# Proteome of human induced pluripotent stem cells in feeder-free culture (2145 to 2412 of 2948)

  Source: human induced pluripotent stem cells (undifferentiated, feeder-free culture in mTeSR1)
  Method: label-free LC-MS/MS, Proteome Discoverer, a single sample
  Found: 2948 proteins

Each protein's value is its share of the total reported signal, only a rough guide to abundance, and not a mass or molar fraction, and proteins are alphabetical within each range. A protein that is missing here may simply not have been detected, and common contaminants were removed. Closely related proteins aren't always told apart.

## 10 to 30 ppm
Gene name	Description
AACS	Acetoacetyl-CoA synthetase
ACBD3	Golgi resident protein GCP60
AGPAT1	1-acyl-sn-glycerol-3-phosphate acyltransferase alpha
ARF4	ADP-ribosylation factor 4
ARGLU1	Arginine and glutamate-rich protein 1
ARHGAP1	Rho GTPase-activating protein 1
ATF7IP	Activating transcription factor 7-interacting protein 1
ATP13A1	Endoplasmic reticulum transmembrane helix translocase
ATP6V1D	V-type proton ATPase subunit D
CACNA2D1	Voltage-dependent calcium channel subunit alpha-2/delta-1
CASK	Peripheral plasma membrane protein CASK
CDC20	Cell division cycle protein 20 homolog
CDCA5	Sororin
CDK5RAP3	CDK5 regulatory subunit-associated protein 3
CECR2	Chromatin remodeling regulator CECR2
CHMP1B	Charged multivesicular body protein 1b
CHRAC1	Chromatin accessibility complex protein 1
CIT	Citron Rho-interacting kinase
CLASP1	CLIP-associating protein 1
CNOT3	CCR4-NOT transcription complex subunit 3
CSNK1A1	Casein kinase I isoform alpha
CTPS2	CTP synthase 2
CTSA	Lysosomal protective protein
DCTN3	Dynactin subunit 3
DDRGK1	DDRGK domain-containing protein 1
DNAJC11	DnaJ homolog subfamily C member 11
DNAJC9	DnaJ homolog subfamily C member 9
ECI2	Enoyl-CoA delta isomerase 2
EEA1	Early endosome antigen 1
EFHD2	EF-hand domain-containing protein D2
EPHB4	Ephrin type-B receptor 4
ETHE1	Persulfide dioxygenase ETHE1, mitochondrial
FAM241B	Protein FAM241B
GALNT7	N-acetylgalactosaminyltransferase 7
GCSH	Glycine cleavage system H protein, mitochondrial
GFPT2	Glutamine--fructose-6-phosphate aminotransferase [isomerizing] 2
GIT1	ARF GTPase-activating protein GIT1
GNAI3	Guanine nucleotide-binding protein G(i) subunit alpha-3
GORASP2	Golgi reassembly-stacking protein 2
GPX4	Phospholipid hydroperoxide glutathione peroxidase GPX4
GRB2	Growth factor receptor-bound protein 2
GRIPAP1	GRIP1-associated protein 1
GTF3C1	General transcription factor 3C polypeptide 1
GUK1	Guanylate kinase
H1-2	Histone H1.2
H3-3A	Histone H3.3
H3C15	Histone H3.2
HDHD2	Haloacid dehalogenase-like hydrolase domain-containing protein 2
HEATR1	HEAT repeat-containing protein 1
HGH1	Protein HGH1 homolog
HSDL2	Hydroxysteroid dehydrogenase-like protein 2
HSPA13	Heat shock 70 kDa protein 13
IGSF3	Immunoglobulin superfamily member 3
ILK	Scaffold protein ILK
ILVBL	2-hydroxyacyl-CoA lyase 2
KCTD12	BTB/POZ domain-containing protein KCTD12
L1CAM	Neural cell adhesion molecule L1
LGALS3BP	Galectin-3-binding protein
LGMN	Legumain
LIN28B	Protein lin-28 homolog B
MAZ	Myc-associated zinc finger protein
MCU	Calcium uniporter protein, mitochondrial
MLH1	DNA mismatch repair protein Mlh1
MRPL24	Large ribosomal subunit protein uL24m
MRPL55	Large ribosomal subunit protein mL55
MRPL58	Large ribosomal subunit protein mL62
MRPS17	Small ribosomal subunit protein uS17m
MYO6	Unconventional myosin-VI
NAPG	Gamma-soluble NSF attachment protein
NAT14	Probable N-acetyltransferase 14
NCAPD2	Condensin complex subunit 1
NECAP2	Adaptin ear-binding coat-associated protein 2
NEK9	Serine/threonine-protein kinase Nek9
NEMF	Ribosome quality control complex subunit NEMF
NFXL1	NF-X1-type zinc finger protein NFXL1
NID1	Nidogen-1
NUDT3	Diphosphoinositol polyphosphate phosphohydrolase 1
P3H3	Prolyl 3-hydroxylase 3
PDE12	2',5'-phosphodiesterase 12
PDXK	Pyridoxal kinase
PEA15	Astrocytic phosphoprotein PEA-15
PEG10	Retrotransposon-derived protein PEG10
PGM2L1	Glucose 1,6-bisphosphate synthase
PIK3C2A	Phosphatidylinositol 4-phosphate 3-kinase C2 domain-containing subunit alpha
PML	Protein PML
PNPLA6	Patatin-like phospholipase domain-containing protein 6
POM121C	Nuclear envelope pore membrane protein POM 121C
PPP1R12A	Protein phosphatase 1 regulatory subunit 12A
PREB	Guanine nucleotide-exchange factor SEC12
PRKAR2B	cAMP-dependent protein kinase type II-beta regulatory subunit
PTGR1	Prostaglandin reductase 1
PTPRF	Receptor-type tyrosine-protein phosphatase F
RBM7	RNA-binding protein 7
REXO2	Oligoribonuclease, mitochondrial
RFC3	Replication factor C subunit 3
ROCK1	Rho-associated protein kinase 1
ROR1	Inactive tyrosine-protein kinase transmembrane receptor ROR1
RPE	Ribulose-phosphate 3-epimerase
RPIA	Ribose-5-phosphate isomerase
RPRD1A	Regulation of nuclear pre-mRNA domain-containing protein 1A
RTN3	Reticulon-3
SEC16A	Protein transport protein Sec16A
SEC23IP	SEC23-interacting protein
SEMA6A	Semaphorin-6A
SLX9	Ribosome biogenesis protein SLX9 homolog
SPC24	Kinetochore protein Spc24
SPIN1	Spindlin-1
SRPK2	SRSF protein kinase 2
SSNA1	Microtubule nucleation factor SSNA1
SUGP1	SURP and G-patch domain-containing protein 1
TES	Testin
TMA16	Translation machinery-associated protein 16
TMEM30A	Cell cycle control protein 50A
TRIM33	E3 ubiquitin-protein ligase TRIM33
UBE2C	Ubiquitin-conjugating enzyme E2 C
UBE2D1	Ubiquitin-conjugating enzyme E2 D1
UBXN4	UBX domain-containing protein 4
UFC1	Ubiquitin-fold modifier-conjugating enzyme 1
ZNF687	Zinc finger protein 687
ZPR1	Zinc finger protein ZPR1

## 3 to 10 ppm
Gene	Description
AATF	Protein AATF
ABCD3	ATP-binding cassette sub-family D member 3
ABCF3	ATP-binding cassette sub-family F member 3
ABHD12	Lysophosphatidylserine lipase ABHD12
ABRACL	Costars family protein ABRACL
ADK	Adenosine kinase
ADPRS	ADP-ribosylhydrolase ARH3
ADRM1	Proteasomal ubiquitin receptor ADRM1
AGL	Glycogen debranching enzyme
ALG1	Chitobiosyldiphosphodolichol beta-mannosyltransferase
ANK3	Ankyrin-3
ANKFY1	Rabankyrin-5
AP3D1	AP-3 complex subunit delta-1
APPL1	DCC-interacting protein 13-alpha
ARFGEF1	Brefeldin A-inhibited guanine nucleotide-exchange protein 1
ARL8B	ADP-ribosylation factor-like protein 8B
ATP6AP2	Renin receptor
ATP6V0D1	V-type proton ATPase subunit d 1
BCAM	Basal cell adhesion molecule
BLVRA	Biliverdin reductase A
C11orf54	Ester hydrolase C11orf54
CAPNS1	Calpain small subunit 1
CENPF	Centromere protein F
CHAF1B	Chromatin assembly factor 1 subunit B
CHCHD1	Small ribosomal subunit protein mS37
CHID1	Chitinase domain-containing protein 1
CORO7	Coronin-7
COTL1	Coactosin-like protein
CPT2	Carnitine O-palmitoyltransferase 2, mitochondrial
CRNKL1	Crooked neck-like protein 1
CSK	Tyrosine-protein kinase CSK
CYBA	Cytochrome b-245 light chain
DCX	Neuronal migration protein doublecortin
DDX10	Probable ATP-dependent RNA helicase DDX10
DERL1	Derlin-1
DLGAP4	Disks large-associated protein 4
DUSP3	Dual specificity protein phosphatase 3
EIF4E2	Eukaryotic translation initiation factor 4E type 2
ENOPH1	Enolase-phosphatase E1
EP400	E1A-binding protein p400
ERGIC1	Endoplasmic reticulum-Golgi intermediate compartment protein 1
ERLIN1	Erlin-1
ERMP1	Endoplasmic reticulum metallopeptidase 1
ESF1	ESF1 homolog
FABP3	Fatty acid-binding protein, heart
FAF2	FAS-associated factor 2
FAHD1	Oxaloacetate tautomerase FAHD1, mitochondrial
FAM3C	Protein FAM3C
FBXO2	F-box only protein 2
FGFBP3	Fibroblast growth factor-binding protein 3
FYTTD1	UAP56-interacting factor
GINS2	DNA replication complex GINS protein PSF2
GMFB	Glia maturation factor beta
GMPR2	GMP reductase 2
GNAQ	Guanine nucleotide-binding protein G(q) subunit alpha
GSK3B	Glycogen synthase kinase-3 beta
GTF3C2	General transcription factor 3C polypeptide 2
HAGH	Hydroxyacylglutathione hydrolase, mitochondrial
HAUS6	HAUS augmin-like complex subunit 6
HLA-C	HLA class I histocompatibility antigen, C alpha chain
IDH3B	Isocitrate dehydrogenase [NAD] subunit beta, mitochondrial
ITPA	Inosine triphosphate pyrophosphatase
IWS1	Protein IWS1 homolog
KIF1B	Kinesin-like protein KIF1B
KRAS	GTPase KRas
KRR1	KRR1 small subunit processome component homolog
LAMTOR2	Ragulator complex protein LAMTOR2
LCK	Tyrosine-protein kinase Lck
MAP7D1	MAP7 domain-containing protein 1
MBOAT7	Membrane-bound acylglycerophosphatidylinositol O-acyltransferase MBOAT7
MCAM	Cell surface glycoprotein MUC18
MCTS1	Malignant T-cell-amplified sequence 1
MINPP1	Multiple inositol polyphosphate phosphatase 1
MMUT	Methylmalonyl-CoA mutase, mitochondrial
MRPL46	Large ribosomal subunit protein mL46
MRPL48	Large ribosomal subunit protein mL48
MRPL49	Large ribosomal subunit protein mL49
MRPS26	Small ribosomal subunit protein mS26
MVD	Diphosphomevalonate decarboxylase
MYH7	Myosin-7
MYO18A	Unconventional myosin-XVIIIa
NAV1	Neuron navigator 1
NDUFA7	NADH dehydrogenase [ubiquinone] 1 alpha subcomplex subunit 7
NEFL	Neurofilament light polypeptide
NELFA	Negative elongation factor A
NOC4L	Nucleolar complex protein 4 homolog
NOL10	Nucleolar protein 10
NOL11	Nucleolar protein 11
NOP53	Ribosome biogenesis protein NOP53
NRF1	Nuclear respiratory factor 1
NSUN5	28S rRNA (cytosine-C(5))-methyltransferase
NUP188	Nucleoporin NUP188
NUP58	Nucleoporin p58/p45
NUP85	Nuclear pore complex protein Nup85
NUSAP1	Nucleolar and spindle-associated protein 1
NVL	Nuclear valosin-containing protein-like
OXSR1	Serine/threonine-protein kinase OSR1
PAAF1	Proteasomal ATPase-associated factor 1
PANK4	4'-phosphopantetheine phosphatase
PARN	Poly(A)-specific ribonuclease PARN
PCBD1	Pterin-4-alpha-carbinolamine dehydratase
PGM1	Phosphoglucomutase-1
PHF3	PHD finger protein 3
PINX1	PIN2/TERF1-interacting telomerase inhibitor 1
PITPNA	Phosphatidylinositol transfer protein alpha isoform
PMEL	Melanocyte protein PMEL
PMVK	Phosphomevalonate kinase
POTEKP	Putative beta-actin-like protein 3
PPA2	Inorganic pyrophosphatase 2, mitochondrial
PPP1R10	Serine/threonine-protein phosphatase 1 regulatory subunit 10
PRORP	Mitochondrial ribonuclease P catalytic subunit
PRXL2A	Peroxiredoxin-like 2A
PTPN13	Tyrosine-protein phosphatase non-receptor type 13
RAB8B	Ras-related protein Rab-8B
RABL3	Rab-like protein 3
RABL6	Rab-like protein 6
RBBP6	E3 ubiquitin-protein ligase RBBP6
RBM12B	RNA-binding protein 12B
RBM15B	Putative RNA-binding protein 15B
RBM6	RNA-binding protein 6
RBMXL1	RNA binding motif protein, X-linked-like-1
RNASET2	Ribonuclease T2
RPF1	Ribosome production factor 1
S100A11	Protein S100-A11
SAP130	Histone deacetylase complex subunit SAP130
SEPTIN3	Neuronal-specific septin-3
SSBP3	Single-stranded DNA-binding protein 3
STRIP1	Striatin-interacting protein 1
STRN	Striatin
STUB1	E3 ubiquitin-protein ligase CHIP
STXBP3	Syntaxin-binding protein 3
SYNJ2BP	Synaptojanin-2-binding protein
TAMM41	Phosphatidate cytidylyltransferase, mitochondrial
TBCC	Tubulin-specific chaperone C
TBL2	Transducin beta-like protein 2
THUMPD1	THUMP domain-containing protein 1
TIAL1	Nucleolysin TIAR
TLN2	Talin-2
TMED4	Transmembrane emp24 domain-containing protein 4
TRAPPC3	Trafficking protein particle complex subunit 3
UBE2L6	Ubiquitin/ISG15-conjugating enzyme E2 L6
UBFD1	Ubiquitin domain-containing protein UBFD1
UNC119B	Protein unc-119 homolog B
YBX2	Y-box-binding protein 2
YTHDC1	YTH domain-containing protein 1
ZNF22	Zinc finger protein 22
ZRANB2	Zinc finger Ran-binding domain-containing protein 2
ZSCAN10	Zinc finger and SCAN domain-containing protein 10